# Mus musculus Sh2b1 (SH2B adapter protein 1)

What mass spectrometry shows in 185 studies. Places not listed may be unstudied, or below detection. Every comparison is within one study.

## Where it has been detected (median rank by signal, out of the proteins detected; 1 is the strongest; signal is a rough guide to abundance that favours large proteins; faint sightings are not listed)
- cortical GFP-negative cells	rank 390 of 3200 (1 study)
- mammary tumor cells	rank 910 of 2700 (1 study)
- midbrain	rank 1800 of 5100 (1 study)
- nucleus accumbens	rank 2100 of 5400 (1 study)
- dentate gyrus	rank 2100 of 4700 (1 study)
- intestinal crypts	rank 2100 of 4100 (1 study)
- podocytes	rank 2800 of 7400 (1 study)
- γδT17 cells	rank 2600 of 6100 (1 study)
- cerebellum	rank 2700 of 6600 (5 studies, 1900 to 3700)
- muscle stem cells	rank 2900 of 6900 (1 study)
- cultured hippocampal neurons	rank 2400 of 4400 (1 study)
- small cell lung cancer cells	rank 2700 of 5700 (1 study)
- primary neurons	rank 3500 of 9200 (1 study)
- hippocampus	rank 2900 of 6300 (16 studies, middle half 2500 to 3200)
- cortical neurons (Mus musculus with West Nile virus)	rank 2600 of 4800 (1 study)
- hippocampal neurons	rank 3200 of 7300 (2 studies, 3100 to 3200)
- glomeruli	rank 3700 of 9700 (1 study)
- spinal cord	rank 2700 of 5400 (2 studies, 2100 to 3400)
- cortex	rank 3100 of 6700 (1 study)
- cerebral cortex	rank 3100 of 6600 (9 studies, middle half 3000 to 3300)
- induced regulatory T cells	rank 2400 of 3800 (1 study)
- round spermatids	rank 3300 of 7000 (1 study)
- brown adipose tissue	rank 3000 of 5600 (4 studies, 2700 to 3500)
- heart	rank 2900 of 5200 (2 studies, 2400 to 3300)
- striatum	rank 3000 of 5700 (7 studies, 1700 to 3500)
- astrocytes	rank 3300 of 6800 (2 studies, 2400 to 4200)
- thalamus	rank 3800 of 8800 (1 study)
- cortical neurons	rank 3300 of 6500 (4 studies, 1600 to 3600)
- ovary	rank 3600 of 7900 (1 study)
- heart left ventricle	rank 2600 of 4200 (1 study)
- spermatogonia	rank 3500 of 7300 (1 study)
- frontal cortex	rank 3000 of 5400 (2 studies, 3000 to 3100)
- spermatocytes	rank 3500 of 7000 (1 study)
- MH22a cells	rank 3300 of 6300 (1 study)
- brain	rank 3300 of 6000 (25 studies, middle half 2700 to 3600)
- skeletal muscle	rank 3800 of 7500 (2 studies, 3600 to 3900)
- retina	rank 3400 of 6100 (5 studies, 1400 to 3900)
- distal colon	rank 3400 of 6000 (1 study)
- proximal colon	rank 3400 of 5900 (1 study)
- intestine	rank 3900 of 7800 (2 studies, 3300 to 4500)
- neocortex	rank 3200 of 5100 (1 study)
- prefrontal cortex	rank 3600 of 6300 (2 studies, 3400 to 3800)
- blood progenitor cells	rank 4100 of 8300 (1 study)
- cortical astrocytes	rank 3700 of 6500 (1 study)
- cancer-associated fibroblasts	rank 3400 of 5500 (1 study)
- C2C12 cells	rank 3600 of 6100 (2 studies, 3300 to 3800)
- spinal cord macrophages	rank 4200 of 8400 (1 study)
- NIH-3T3 cells	rank 3800 of 6800 (1 study)
- ML-1 cells	rank 3900 of 7000 (1 study)
- embryonic cerebral cortex	rank 3600 of 6200 (2 studies, 3400 to 3900)
- NSC-34 cells	rank 3700 of 6300 (1 study)
- T cells	rank 4000 of 7400 (1 study)
- hepatocytes	rank 4000 of 7100 (2 studies, 3900 to 4000)
- embryonic stem cells	rank 4100 of 7200 (6 studies, 3200 to 4700)
- liver	rank 3900 of 6500 (19 studies, middle half 3500 to 4600)
- left ventricle	rank 3300 of 4800 (1 study)
- hypothalamus	rank 4100 of 7100 (3 studies, 3800 to 4200)
- right ventricle	rank 3400 of 4900 (1 study)
- kidney	rank 4200 of 7400 (7 studies, 1400 to 4900)
- pancreatic islets	rank 4100 of 7200 (2 studies, 3300 to 5000)
- testis	rank 4500 of 8400 (3 studies, 4100 to 4500)
- lung	rank 4400 of 8200 (6 studies, 3200 to 6300)
- ileum	rank 3800 of 6100 (1 study)
- hepatoma cells	rank 4700 of 8600 (1 study)
- primary myoblasts	rank 4000 of 6000 (1 study)
- AML cells	rank 3900 of 5600 (1 study)
- sciatic nerve	rank 4300 of 6700 (4 studies, 2800 to 4900)
- Th2 cells	rank 4500 of 7200 (2 studies, 4200 to 4700)
- IMG microglial cells	rank 4800 of 8300 (1 study)
- Hepa 1-6 cells	rank 4700 of 7800 (1 study)
- CD8 T cells	rank 4600 of 7400 (2 studies, 4400 to 4700)
- embryonic fibroblasts	rank 4900 of 8200 (3 studies, 1000 to 5000)
- kidney tubules	rank 4400 of 6600 (1 study)
- somites	rank 4700 of 7500 (1 study)
- lung fibroblasts	rank 4600 of 7100 (1 study)
- forebrain	rank 4800 of 7600 (1 study)
- B cells	rank 4800 of 7500 (1 study)
- B16-F10 cells	rank 4800 of 7400 (1 study)
- stomach	rank 5000 of 8000 (2 studies, 4700 to 5300)
- colon	rank 5400 of 9400 (2 studies, 4600 to 6300)
- large intestine	rank 4800 of 7300 (1 study)
- kidney glomerulus	rank 5400 of 8800 (1 study)
- anterior presomitic mesoderm	rank 5000 of 7500 (1 study)
- colon epithelial cells	rank 5100 of 7700 (1 study)
- cultured microglia	rank 4900 of 7000 (1 study)
- posterior presomitic mesoderm	rank 5000 of 7400 (1 study)
- dorsal root ganglion	rank 5500 of 8800 (2 studies, 5400 to 5500)
- intestinal epithelial cells	rank 5100 of 7300 (1 study)
- fibroblasts	rank 5500 of 7900 (1 study)
- subcutaneous adipose tissue	rank 5800 of 8700 (1 study)
- MIN6 cells	rank 5800 of 8300 (1 study)
- visceral adipose tissue	rank 6000 of 8700 (1 study)

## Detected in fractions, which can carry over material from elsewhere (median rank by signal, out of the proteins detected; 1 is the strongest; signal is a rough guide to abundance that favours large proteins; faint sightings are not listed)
- brain endothelial cells, extracellular vesicles	rank 120 of 4900 (1 study)
- bone marrow, membranes	rank 2400 of 8900 (1 study)

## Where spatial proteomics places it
- cytoplasm	liver

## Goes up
- CD8+ T cells from wild-type mice; CD3/CD28 stimulation for 48 h vs not stimulated, Foxk1 knockout: 2x (n=4)
- mouse E14Tg2a embryonic stem cells; 2iL to serum/LIF for 1 day vs 2iL: 1.8x (n=3)
- gastrocnemius muscle of adult male mice; muscle-specific Taz knockout vs wild type, both on high-fat diet with fish oil: 2.8x (n=4)
- ileum of mice; treated vs untreated: 2.1x (n=8)
- mouse kidney medullary (KM) cells; ethanol vs untreated, in wild-type cells: quantified only in WT EtOH (n=3)

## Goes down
- mouse Ba/F3 pro-B cells expressing JAK2 V617F; Ybx1 shRNA knockdown vs non-targeting shRNA: 2.3x (n=4)
- membrane fraction of bone marrow cells from INR leukemic mice co-cultured with bone marrow endothelial cells; Compound 27 Elovl1 inhibitor (7 days) vs vehicle: 1.5x (n=3)
- EpCAM+ colonic epithelial cells sorted from distal colon of C57BL/6 mice; wild-type C. rodentium-attached cells (6 dpi) vs uninfected: 2.3x (n=3)
- EpCAM+ colonic epithelial cells sorted from distal colon of C57BL/6 mice; CRM12 C. rodentium-attached cells (6 dpi) vs uninfected: 2.4x (n=3)
- mouse embryonic fibroblasts and early iPSC colonies during reprogramming with Yamanaka factors; CYLD-deficient vs wild-type, day 3 of reprogramming: 1.5x (n=3)
- intestinal epithelial cells isolated from the colon of mice; wild-type Citrobacter rodentium infection vs uninfected: 1.4x (n=2)
- right ventricle of male C57BL/6J mice; old (20 months) vs young (3 months): 1.8x (n=5)
- sorted male germ cells from mouse testis; round spermatids vs late diplotene spermatocytes: 1.6x (n=3)

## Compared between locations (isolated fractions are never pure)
- Mus musculus; kidney vs brain: 1.6x lower (n=2)
- Mus musculus nuclear extract; kidney vs liver, ZT4: 1.6x lower (n=3)
- Mus musculus; liver vs brain: 1.7x lower (n=2)